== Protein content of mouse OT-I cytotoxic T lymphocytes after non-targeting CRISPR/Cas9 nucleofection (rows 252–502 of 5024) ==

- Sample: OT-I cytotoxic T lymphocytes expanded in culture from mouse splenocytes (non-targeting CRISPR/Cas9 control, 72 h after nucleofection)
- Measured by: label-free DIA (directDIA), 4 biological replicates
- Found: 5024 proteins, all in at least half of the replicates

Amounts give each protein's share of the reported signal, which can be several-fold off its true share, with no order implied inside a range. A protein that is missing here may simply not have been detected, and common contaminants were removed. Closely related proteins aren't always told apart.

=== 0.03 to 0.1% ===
Aars1 (Alanine--tRNA ligase, cytoplasmic); Acot7 (Cytosolic acyl coenzyme A thioester hydrolase); Actr2 (Actin-related protein 2); Akr1b1 (Aldo-keto reductase family 1 member B1); Aldh18a1 (Delta-1-pyrroline-5-carboxylate synthase); Anp32a (Acidic leucine-rich nuclear phosphoprotein 32 family member A); Anp32b (Acidic leucine-rich nuclear phosphoprotein 32 family member B); Ap2b1 (AP-2 complex subunit beta); Arf1 (ADP-ribosylation factor 1); Arhgef1 (Rho guanine nucleotide exchange factor 1); Arpc2 (Actin-related protein 2/3 complex subunit 2).
Arpc4 (Actin-related protein 2/3 complex subunit 4); Atp1a1 (Sodium/potassium-transporting ATPase subunit alpha-1); Atp5po (ATP synthase peripheral stalk subunit OSCP, mitochondrial); Btf3 (Transcription factor BTF3); Cand1 (Cullin-associated NEDD8-dissociated protein 1); Caprin1 (Caprin-1); Cbx3 (Chromobox protein homolog 3); Cdc42 (Cell division control protein 42 homolog); Cdk1 (Cyclin-dependent kinase 1); Chd4 (Chromodomain-helicase-DNA-binding protein 4); Copa (Coatomer subunit alpha).
Copb1 (Coatomer subunit beta); Coq6 (Ubiquinone biosynthesis monooxygenase COQ6, mitochondrial); Cotl1 (Coactosin-like protein); Cse1l (Exportin-2); Ddb1 (DNA damage-binding protein 1); Ddost (Dolichyl-diphosphooligosaccharide--protein glycosyltransferase 48 kDa subunit); Ddx1 (ATP-dependent RNA helicase DDX1); Dhx15 (ATP-dependent RNA helicase DHX15); Dock2 (Dedicator of cytokinesis protein 2); Dut (Deoxyuridine 5'-triphosphate nucleotidohydrolase); Eef1b (Elongation factor 1-beta).
Eif2s1 (Eukaryotic translation initiation factor 2 subunit 1); Eif2s2 (Eukaryotic translation initiation factor 2 subunit 2); Eif2s3y (Eukaryotic translation initiation factor 2 subunit 3, Y-linked); Eif3c (Eukaryotic translation initiation factor 3 subunit C); Eif3d (Eukaryotic translation initiation factor 3 subunit D); Eif3e (Eukaryotic translation initiation factor 3 subunit E); Eif3i (Eukaryotic translation initiation factor 3 subunit I); Eif3l (Eukaryotic translation initiation factor 3 subunit L); Eif4a3 (Eukaryotic initiation factor 4A-III); Eif4b (Eukaryotic translation initiation factor 4B); Eif4g1 (Eukaryotic translation initiation factor 4 gamma 1).
Elavl1 (ELAV-like protein 1); Ero1a (ERO1-like protein alpha); Etf1 (Eukaryotic peptide chain release factor subunit 1); Ezr (Ezrin); Fbl (rRNA 2'-O-methyltransferase fibrillarin); Fh (Fumarate hydratase, mitochondrial); Fkbp4 (Peptidyl-prolyl cis-trans isomerase FKBP4); Flna (Filamin-A); Fmnl1 (Formin-like protein 1); Fubp1 (Far upstream element-binding protein 1); Fus (RNA-binding protein FUS).
G3bp1 (Ras GTPase-activating protein-binding protein 1); Ganab (Neutral alpha-glucosidase AB); Gars1 (Glycine--tRNA ligase); Gcn1 (Stalled ribosome sensor GCN1); Gimap4 (GTPase IMAP family member 4); Glud1 (Glutamate dehydrogenase 1, mitochondrial); Gmps (GMP synthase [glutamine-hydrolyzing]); Gnai2 (Guanine nucleotide-binding protein G(i) subunit alpha-2); Gstp1 (Glutathione S-transferase P 1); Gvin1 (Interferon-induced very large GTPase 1); Gzmc (Granzyme C).
H2-D1 (H-2 class I histocompatibility antigen, D-B alpha chain); H2-K1 (H-2 class I histocompatibility antigen, K-B alpha chain); H2az1/H2az2 (Histone H2A.Z); Hcfc1 (Host cell factor 1); Hcls1 (Hematopoietic lineage cell-specific protein); Hdlbp (Vigilin); Hint1 (Adenosine 5'-monophosphoramidase HINT1); Hk1 (Hexokinase-1); Hk2 (Hexokinase-2); Hmgcs1 (Hydroxymethylglutaryl-CoA synthase, cytoplasmic); Hnrnpab (Heterogeneous nuclear ribonucleoprotein A/B).
Hnrnpd (Heterogeneous nuclear ribonucleoprotein D0); Hnrnpr (Heterogeneous nuclear ribonucleoprotein R); Hnrnpul2 (Heterogeneous nuclear ribonucleoprotein U-like protein 2); Hprt1 (Hypoxanthine-guanine phosphoribosyltransferase); Hsph1 (Heat shock protein 105 kDa); Hyou1 (Hypoxia up-regulated protein 1); Iars1 (Isoleucine--tRNA ligase, cytoplasmic); Ipo5 (Importin-5); Itgal (Integrin alpha-L); Itgb2 (Integrin beta-2); Kars1 (Lysine--tRNA ligase).
Khsrp (Far upstream element-binding protein 2); Kpna2 (Importin subunit alpha-1); Larp1 (La-related protein 1); Lars1 (Leucine--tRNA ligase, cytoplasmic); Lbr (Delta(14)-sterol reductase LBR); Lig1 (DNA ligase 1); Lonp1 (Lon protease homolog, mitochondrial); Lrpprc (Leucine-rich PPR motif-containing protein, mitochondrial); Lrrc59 (Leucine-rich repeat-containing protein 59); Lsp1 (Lymphocyte-specific protein 1); Mars1 (Methionine--tRNA ligase, cytoplasmic).
Matr3 (Matrin-3); Mdh1 (Malate dehydrogenase, cytoplasmic); Mtco2 (Cytochrome c oxidase subunit 2); Myh11 (Myosin-11); Myl12b (Myosin regulatory light chain 12B); Myo1g (Unconventional myosin-Ig); Naca (Nascent polypeptide-associated complex subunit alpha, muscle-specific form); Nap1l1 (Nucleosome assembly protein 1-like 1); Nars1 (Asparagine--tRNA ligase, cytoplasmic); Naxe (NAD(P)H-hydrate epimerase); Ncapd2 (Condensin complex subunit 1).
Ncbp3 (Nuclear cap-binding protein subunit 3); Nherf1 (Na(+)/H(+) exchange regulatory cofactor NHE-RF1); Nme1 (Nucleoside diphosphate kinase A); Nop56 (Nucleolar protein 56); Nop58 (Nucleolar protein 58); Npm3 (Nucleoplasmin-3); Nsun2 (RNA cytosine C(5)-methyltransferase NSUN2); Nudc (Nuclear migration protein nudC); Numa1 (Nuclear mitotic apparatus protein 1); Nup210 (Nuclear pore membrane glycoprotein 210); Nup85 (Nuclear pore complex protein Nup85).
Pabpc4 (Polyadenylate-binding protein); Paics (Bifunctional phosphoribosylaminoimidazole carboxylase/phosphoribosylaminoimidazole succinocarboxamide synthetase); Pak2 (Serine/threonine-protein kinase PAK 2); Pdia4 (Protein disulfide-isomerase A4); Pdia6 (Protein disulfide-isomerase A6); Pebp1 (Phosphatidylethanolamine-binding protein 1); Pfas (Phosphoribosylformylglycinamidine synthase); Pfkl (ATP-dependent 6-phosphofructokinase, liver type); Pgd (6-phosphogluconate dehydrogenase, decarboxylating); Phb1 (Prohibitin 1); Ppa1 (Inorganic pyrophosphatase).
Ppid (Peptidyl-prolyl cis-trans isomerase D); Ppp1cc (Serine/threonine-protein phosphatase PP1-gamma catalytic subunit); Ppp2r1a (Serine/threonine-protein phosphatase 2A 65 kDa regulatory subunit A alpha isoform); Prdx2 (Peroxiredoxin-2); Prdx6 (Peroxiredoxin-6); Prep (Prolyl endopeptidase); Prmt1 (Protein arginine N-methyltransferase 1); Prpf19 (Pre-mRNA-processing factor 19); Psma1 (Proteasome subunit alpha type-1); Psma3 (Proteasome subunit alpha type-3); Psma4 (Proteasome subunit alpha type-4).
Psma6 (Proteasome subunit alpha type-6); Psma7 (Proteasome subunit alpha type-7); Psmb1 (Proteasome subunit beta type-1); Psmb8 (Proteasome subunit beta type-8); Psmc1 (26S proteasome regulatory subunit 4); Psmc2 (26S proteasome regulatory subunit 7); Psmc3 (26S proteasome regulatory subunit 6A); Psmc6 (26S proteasome regulatory subunit 10B); Psmd1 (26S proteasome non-ATPase regulatory subunit 1); Psmd11 (26S proteasome non-ATPase regulatory subunit 11); Psmd12 (26S proteasome non-ATPase regulatory subunit 12).
Psmd2 (26S proteasome non-ATPase regulatory subunit 2); Psmd3 (26S proteasome non-ATPase regulatory subunit 3); Psme2 (Proteasome activator complex subunit 2); Ptges3 (Prostaglandin E synthase 3); Ptpn6 (Tyrosine-protein phosphatase non-receptor type 6); Puf60 (Poly(U)-binding-splicing factor PUF60); Rab7a (Ras-related protein Rab-7a); Rac2 (Ras-related C3 botulinum toxin substrate 2); Ranbp1 (Ran-specific GTPase-activating protein); Ranbp2 (E3 SUMO-protein ligase RanBP2); Rangap1 (Ran GTPase-activating protein 1).
Rap1b (Ras-related protein Rap-1b); Rars1 (Arginine--tRNA ligase, cytoplasmic); Rbbp4 (Histone-binding protein RBBP4); Rcc2 (Protein RCC2); Rhoa (Transforming protein RhoA); Rnh1 (Ribonuclease inhibitor); Rpl15 (Large ribosomal subunit protein eL15); Rpl19 (Large ribosomal subunit protein eL19); Rpl21 (Large ribosomal subunit protein eL21); Rpl28 (Large ribosomal subunit protein eL28); Rpl29 (Large ribosomal subunit protein eL29).
Rpl31 (Large ribosomal subunit protein eL31); Rpl32 (Large ribosomal subunit protein eL32); Rpl34 (Large ribosomal subunit protein eL34); Rpn2 (Dolichyl-diphosphooligosaccharide--protein glycosyltransferase subunit 2); Rps15 (Small ribosomal subunit protein uS19); Rps21 (Small ribosomal subunit protein eS21); Rps23 (Small ribosomal subunit protein uS12); Rps24 (Small ribosomal subunit protein eS24); Rps26 (Small ribosomal subunit protein eS26); Rps27l (Small ribosomal subunit protein eS27-like); Rps28 (Small ribosomal subunit protein eS28).
Rrm1 (Ribonucleoside-diphosphate reductase large subunit); Rsl1d1 (Ribosomal L1 domain-containing protein 1); Rtcb (RNA-splicing ligase RtcB homolog); Ruvbl1 (RuvB-like 1); Ruvbl2 (RuvB-like 2); Samhd1 (Deoxynucleoside triphosphate triphosphohydrolase SAMHD1); Sars1 (Serine--tRNA ligase, cytoplasmic); Sdha (Succinate dehydrogenase [ubiquinone] flavoprotein subunit, mitochondrial); Septin1 (Septin-1); Septin7 (Septin-7); Septin9 (Septin-9).
Set (Protein SET); Sf3a1 (Splicing factor 3A subunit 1); Sf3b2 (Splicing factor 3B subunit 2); Slc25a3 (Solute carrier family 25 member 3); Slc3a2 (Amino acid transporter heavy chain SLC3A2); Smarca5 (SWI/SNF-related matrix-associated actin-dependent regulator of chromatin subfamily A member 5); Smc2 (Structural maintenance of chromosomes protein 2); Smc4 (Structural maintenance of chromosomes protein 4); Smchd1 (Structural maintenance of chromosomes flexible hinge domain-containing protein 1); Snrpd2 (Small nuclear ribonucleoprotein Sm D2); Snrpd3 (Small nuclear ribonucleoprotein Sm D3).
Snu13 (NHP2-like protein 1); Sptan1 (Spectrin alpha chain, non-erythrocytic 1); Sptbn1 (Spectrin beta chain, non-erythrocytic 1); Srm (Spermidine synthase); Srrm2 (Serine/arginine repetitive matrix protein 2); Srsf2 (Serine/arginine-rich splicing factor 2); Srsf3 (Serine/arginine-rich splicing factor 3); Ssb (Lupus La protein homolog); Ssrp1 (FACT complex subunit SSRP1); Stat1 (Signal transducer and activator of transcription 1); Stmn1 (Stathmin).
Sub1 (Activated RNA polymerase II transcriptional coactivator p15); Supt16h (FACT complex subunit SPT16); Syncrip (Heterogeneous nuclear ribonucleoprotein Q); Tapbp (Tapasin); Tardbp (TAR DNA-binding protein 43); Tmpo (Lamina-associated polypeptide 2, isoforms beta/delta/epsilon/gamma); Tpp2 (Tripeptidyl-peptidase 2); Tpr (Nucleoprotein TPR); Tpt1 (Translationally-controlled tumor protein); Trap1 (Heat shock protein 75 kDa, mitochondrial); Trim28 (Transcription intermediary factor 1-beta).
Txn (Thioredoxin); U2af2 (Splicing factor U2AF 65 kDa subunit); Ube2l3 (Ubiquitin-conjugating enzyme E2 L3); Ube2n (Ubiquitin-conjugating enzyme E2 N); Ube2v1 (Ubiquitin-conjugating enzyme E2 variant 1); Upf1 (Regulator of nonsense transcripts 1); Usp14 (Ubiquitin carboxyl-terminal hydrolase 14); Usp5 (Ubiquitin carboxyl-terminal hydrolase 5); Vdac2 (Non-selective voltage-gated ion channel VDAC2); Xpo1 (Exportin-1); Ybx3 (Y-box-binding protein 3).
Ywhah (14-3-3 protein eta); Ywhaq (14-3-3 protein theta).

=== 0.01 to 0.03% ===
Atp2a2 (Sarcoplasmic/endoplasmic reticulum calcium ATPase 2); Copb2 (Coatomer subunit beta'); Lnpep (Leucyl-cystinyl aminopeptidase); Myo15a (Unconventional myosin-XV); Raly (RNA-binding protein Raly); Uba2 (SUMO-activating enzyme subunit 2); Zap70 (Tyrosine-protein kinase ZAP-70).